**XPC, XPC complex subunit, DNA damage recognition and repair factor, Gallus gallus**

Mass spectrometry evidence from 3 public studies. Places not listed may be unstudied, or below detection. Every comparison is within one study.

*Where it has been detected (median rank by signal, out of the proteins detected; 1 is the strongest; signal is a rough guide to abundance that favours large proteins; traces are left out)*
liver — rank 3200 of 5300 (1 study)
DT40 cells — rank 3500 of 6100 (1 study)
bursa of Fabricius (Gallus gallus with Reticuloendotheliosis virus) — rank 3900 of 5600 (1 study)